**rod (Rough deal), Drosophila melanogaster**

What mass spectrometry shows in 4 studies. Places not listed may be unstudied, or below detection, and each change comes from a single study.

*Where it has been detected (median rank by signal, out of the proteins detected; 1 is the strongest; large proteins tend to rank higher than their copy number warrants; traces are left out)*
• prepupa; #1200 of 6900 (1 study)
• S2R+ cells; #970 of 4200 (1 study)
• testis; #3500 of 5700 (1 study)

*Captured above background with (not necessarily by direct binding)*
• anti-GFP pull-downs from Drosophila S2 cells vs anti-GFP pull-downs from Drosophila S2 cells expressing GFP; detour:GFP pull-down vs GFP alone: 5.2-fold (n=3)